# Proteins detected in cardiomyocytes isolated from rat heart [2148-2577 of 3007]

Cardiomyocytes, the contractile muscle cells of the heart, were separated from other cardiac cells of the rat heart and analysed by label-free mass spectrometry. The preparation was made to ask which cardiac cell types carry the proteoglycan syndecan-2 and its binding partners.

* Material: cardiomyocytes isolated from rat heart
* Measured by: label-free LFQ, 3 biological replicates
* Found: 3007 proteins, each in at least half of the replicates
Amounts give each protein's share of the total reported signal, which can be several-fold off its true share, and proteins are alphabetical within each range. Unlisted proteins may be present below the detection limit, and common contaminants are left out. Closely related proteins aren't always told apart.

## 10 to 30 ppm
gene	accession
A0A0G2K226	A0A0G2K226
A0A0G2K9D7	A0A0G2K9D7
Aaas	D3ZNS8
Aamp	G3V7V2
Abcb7	Q704E8
Abcb8	Q5RKI8
Acad8	M0RDK9
Acox3	Q63448
Adgrl2	O88923
Afap1	Q8VH46
Ago2	Q9QZ81
Agpat4	Q924S1
Ahr	P41738
Akap11	Q62924
Akr1c15	D3ZF77
Akt2	P47197
Aldh1a2	Q63639
Anapc1	F1M801
Anapc5	A1L1K3
Ankrd17	A0A0G2JVW3
Anpep	P15684
Antxr1	Q0PMD2
Ap2s1	P62744
Ap3m1	P53676
Apob	Q7TMA5
Araf	P14056
Arfgap3	Q4KLN7
Arfgef2	Q7TSU1
Arhgap17	Q99N37
Arhgap5	A0A0G2K7N9
Arhgef25	Q6P720
Arl6ip1	Q7TMZ5
Armc1	B0BN83
Armcx3	Q5XID7
Arsb	P50430
Asmtl	D4AA35
Asph	A0A096MJA9
Atad1	Q7TP35
Atcay	Q1M168
Atg3	Q6AZ50
Atp6v1d	Q6P503
Atpaf2	D3ZTW7
Auh	F1LU71
B2m	P07151
Babam2	Q6P7Q1
Bax	Q63690
Bckdha	P11960
Bcl2l13	D3ZT71
Bola1	Q06C60
Cadm4	Q1WIM1
Cav3	P51638
Cc2d1b	Q5FVK6
Ccar2	F1LM55
Ccdc124	D3ZUL1
Ccdc51	Q5PPN7
Ccdc93	Q5BJT7
Ccs	Q9JK72
Cd44	P26051
Cdc42ep1	A1A5P0
Cdk5rap3	Q9JLH7
Cdkn2b	P55272
Cfdp1	Q75UQ2
Clasp2	Q99JD4
Clpb	Q9WTT2
Clpp	M0RAD5
Clptm1l	D4A416
Clu	P05371
Cmas	P69060
Cnp	P13233
Coa3	D3Z9I1
Cog3	Q5XHZ8
Cog5	A0A0G2K9P5
Commd2	D3ZLN7
Commd5	Q9ERR2
Coq8a	Q5BJQ0
Cox15	D4A414
Cox17	Q76MV3
Cox6a2	P10817
Creld2	Q4G063
Cstf2	A0A0G2JWP1
Ctps2	Q5U2N0
Ctsc	P80067
Ctsh	P00786
Cul2	D4A0H4
Cul4b	D3ZK73
Cyp1b1	Q64678
Dcaf8	Q5U2M6
Ddx39a	Q5U216
Ddx46	Q62780
Dera	F1M1H0
Dhfr	Q920D2
Dhx29	D3ZHW0
Dhx30	Q5BJS0
Dipk2a	A0A0G2K1M5
Dlg1	Q62696
Dnaja3	G3V6I5
Dnajb1	B0K030
Dnajc10	Q498R3
Dnajc11	B1WBY5
Dnajc5	P60905
Dnajc8	Q642C0
Dsp	F1LMV6
Ece1	P42893
Edc3	F1M7Z1
Edf1	P69736
Efnb1	P52796
Eif2ak4	D4A7V9
Eif2b2	Q62818
Eif2b3	P70541
Elavl1	B5DF91
Elmo2	G3V982
Elp2	Q496Z0
Emc3	Q5U2V8
Emc4	D4A0W1
Eml4	A0A0G2K2Z0
Endog	Q3V5X8
Enpep	P50123
Epha2	D3ZBN3
Ephx1	P07687
Epn1	O88339
Exoc8	O54924
Fah	P25093
Fam210a	Q5XIJ4
Fam49a	B0BN65
Fbn1	G3V9M6
Fbxo30	Q5XI67
Fbxo6	Q923V4
Fech	D3ZBM3
Filip1l	D4A900
Fkbp8	Q3B7U9
Focad	F1LU27
Fryl	D3ZQY4
Galt	P43424
Gfus	B0BNN0
Gga2	G3V8F7
Ghitm	Q5XIA8
Gid8	Q6YDN8
Git2	Q66H91
Gnpda1	M0RCH5
Golga5	Q3ZU82
Gphn	Q03555
Gpx4	P36970
Gripap1	Q9JHZ4
Gsk3a	P18265
Gstm5	Q9Z1B2
Gtf2e2	D3ZCP9
Gtf2f1	Q6AY96
Gtf2f2	Q01750
Gusb	P06760
H3-3b	P84245
Hacd3	D4ABI7
Hcfc1	D3ZN95
Hdgfl2	Q925G1
Heatr5a	F1LSK5
Heatr6	A1EC95
Hk3	P27926
Hmox2	P23711
Hnrnpa0	F1M3H8
Hnrnph2	Q6AY09
Hnrnpr	Q566E4
Hpdl	Q5XIH9
Hpx	P20059
Hrc	G3V8S6
Hspa14	Q6AYB4
Htra2	B0BNB9
Iba57	D4ADG2
Igf2bp1	Q8CGX0
Ikbkg	Q6TMG5
Il6st	P40190
Ilvbl	D4ACG2
Impact	Q5GFD9
Ipo8	A0A0G2K6J6
Iqgap3	D3ZCS4
Irgq	A0A0G2K1U9
Ist1	Q568Z6
Itfg1	Q8R4E1
Itga6	G3V667
Itga9	D3ZN51
Itm2c	Q5PQL7
Kcmf1	A0A0G2JX46
Kif1b	O88658
Kirrel1	Q6X936
Klc4	Q5PQM2
Kpna1	P83953
Lama2	F1M614
Lamb3	F1LPI5
Lamc2	F1LRH4
Lancl2	Q68FQ9
Lbr	O08984
Lgals3bp	O70513
Lgalsl	B4F7A3
Lmnb1	P70615
Lmo7	A0A0G2K174
Lnpk	A0JN29
Lzic	Q5PQN7
Map2k3	B1H230
Map4k4	A0A0G2K7W4
Marchf5	B0BNF6
Matr3	P43244
Mbnl2	F2Z3T4
Mfsd10	D3ZD83
Mgat1	Q09325
Mia2	A0A0G2JXM0
Mllt11	Q5M971
Mlycd	Q920F5
Mob4	Q9QYW3
Mpdu1	D3Z865
Mrc1	D3ZD31
Mrpl1	A0A0G2JWU3
Mrpl13	Q5XFW4
Mrpl19	D4A4A9
Mrpl28	D3ZJY1
Mrpl4	D4A131
Mrpl40	P83565
Mrpl45	D4A104
Mrps16	D4A7X1
Mrps18b	F6Q5K7
Mrps23	D3ZIN7
Mrps25	Q4QR80
Mvk	P17256
Mxra8	Q5XI43
Myo18a	D3ZFD0
Myo1d	Q63357
Myo5a	Q9QYF3
Myo6	D4A5I9
Myo9b	Q63358
Mypn	D4A7X7
Naa38	G3V785
Nat1	P50297
Ncbp1	Q56A27
Ndrg1	Q6JE36
Ndrg4	Q9Z2L9
Ndufaf5	B2GV71
Nemf	A0A0G2K9F2
Nfs1	Q99P39
Nherf2	Q920G2
Nhlrc3	D4A2F6
Nipsnap1	G3V728
Nmt2	F1M110
Nob1	Q6VEU1
Nol3	Q62881
Npl	Q66H59
Npm3	D3ZYK9
Npr3	P41740
Nras/Kras	Q04970
Nubp1	Q5I0L4
Nubp2	Q68FS1
Nup205	D4A7R3
Ogfr	Q9QXY4
Osbpl11	B5DF74
Osbpl1a	Q8K4M9
Osbpl3	D3ZHZ3
Osgep	Q9WVS2
Pacsin3	G3V9N7
Palm2	A0A096MIZ1
Parp4	A0A096MK99
Pdcd10	Q6NX65
Pdia5	Q5I0H9
Pdk3	B5DFI9
Pdp1	O88483
Pdpr	D3ZXA6
Pds5a	A4L9P7
Pds5b	Q6TRW4
Pdxk	O35331
Pecr	Q9WVK3
Phf24	D3ZB78
Pi4k2a	Q99M64
Piezo1	Q0KL00
Pigu	Q8CHJ1
Pithd1	D4ABS5
Pkn1	Q63433
Plat	P19637
Plcb4	Q9QW07
Plekho2	D3Z9K4
Pnpt1	G3V6G7
Pold1	O54747
Polr2a	D4A5A6
Ppfia1	D3ZZ81
Ppfibp1	A0A0G2K781
Ppox	D3ZVN7
Ppp1r12b	D3ZIC4
Ppp1r12c	A0A0G2K4R1
Ppp1r2	P50411
Ppp1r3d	D3ZZ26
Ppp2r1b	Q4QQT4
Ppp2r5e	D3ZHI9
Prkaa1	P54645
Prrc2a	Q6MG48
Prune1	Q6AYG3
Psip1	Q812D1
Psmg1	D4AAH6
Pspc1	Q4KLH4
Ptpn12	G3V7Q4
Ptpn9	Q641Z2
Ptrhd1	D3ZBG6
Pttg1ip	Q6P767
Pus7	D4ADZ9
PVR	Q5U334
Pxdn	A0A0G2JWB6
Pycr2	Q6AY23
Pyroxd2	Q68FT3
Q642A4	Q642A4
Qsox2	D3ZP13
Rab12	P35284
Rab23	D3ZRM5
Rab3gap1	P69735
Rab5a	M0RC99
Rab9a	Q99P75
Rabgap1	D3ZX42
Raf1	P11345
Ranbp9	F1LVV3
Rap2b	P61227
Rbm12	Q6XLI7
Rbm8a	Q27W01
Rbms2	Q4QR81
Rdh11	Q6AXX5
Rela	Q7TQN4
Relch	D3ZJ01
Rheb	Q62639
Rhog	Q32PX6
Rptor	D3ZDU2
Samm50	Q6AXV4
Sarnp	Q498U4
Sars2	D3ZM09
Sart3	D3ZAS8
Scamp1	P56603
Scfd2	Q5U2R9
Sdf2l1	D4A9Y0
Sdf4	Q91ZS3
Sec62	Q7TP42
Selenom	A0A0G2JZZ4
Septin5	Q9JJM9
Sgca	D3ZDQ9
Sgcg	Q5XID6
Sh3glb2	Q5PPJ9
Shc1	Q5M824
Shoc2	Q6AYI5
Sil1	Q6P6S4
Skic8	Q4V7A0
Slain2	G3V6A2
Slc2a1	P11167
Slc35f6	Q5RKH7
Slc39a7	Q6MGB4
Slc44a2	B4F795
Smap1	M0RC57
Smap2	B1WBX6
Smarcc1	A0A0G2K9D6
Smc1a	Q9Z1M9
Smc4	F1MAD9
Smyd1	D4A3D2
Smyd5	D3ZII8
Snap29	Q9Z2P6
Snrpa	Q5U214
Snrpb2	B5DEQ4
Snrpe	D3ZSP1
Sorbs1	F1M8Z8
Spcs3	D3ZF12
Spg7	Q7TT47
Spr	P18297
Sptlc2	Q3B7D2
Srp9	D4A511
Srpk1	A0A0U1RRU0
Srrt	M0R7E6
Stam2	Q5XHY7
Stat2	Q5XI26
Stat5b	P52632
Stau1	Q9ET50
Strip1	G3V8E2
Strn4	A0A0G2JX43
Stx18	Q68FW4
Stx5	Q08851
Stxbp1	P61765
Tacc2	D3ZXK3
Tax1bp1	Q66HA4
Tbc1d13	D4AEG7
Tcerg1	B5DEZ4
Tgfb2	Q07257
Timm21	Q5U2X7
Timm23	O35093
Tiprl	A2VCX1
Tm9sf4	Q4KLL4
Tmem120a	Q5HZE2
Tmem126a	Q5HZA9
Tmem214	A1L1L2
Tmem87a	D4A017
Tnfaip2	D3ZYQ3
Tns3	F1LN91
Top1	Q9WUL0
Tprkb	Q5PQR8
Trappc11	D3ZHI8
Trappc8	F1M9W9
Trim32	Q66H79
Trip13	Q5XHZ9
Tsnax	Q9JHB5
Tsr1	D3ZEM8
Tubgcp3	A0A0G2JUU7
Txlna	B2GV14
Uba5	Q5M7A4
Ube2g1	P62255
Ube2o	F1M403
Ube2r2	B2RZ96
Ublcp1	Q5FWT7
Ubxn6	A0A0G2K012
Ufsp2	Q5XIB4
Unc119	Q62885
Unc45a	Q32PZ3
Uprt	D4ABC7
Usp10	Q3KR59
Vcpip1	Q8CF97
Vps13c	D4A4K4
Vps26c	E9PU42
Vps37b	D3ZU64
Vps37c	B5DFF4
Vps39	E9PT04
Vti1b	P58200
Vwa5al1	D4A1U8
Washc1	B2RYF7
Wasl	O08816
Wdr26	F1LTR1
Wwc3	M0R8P6
Xpnpep3	B5DEQ3
Xpot	D3ZZ62
Xrn2	D4A914
Yif1a	A0A0G2K050
Yipf3	Q6TUD4
Zfpl1	M0RCA3
Zfyve16	D4ADF6
Zpr1	D3ZWN1
Zranb2	O35986
Zyg11b	F1M8P2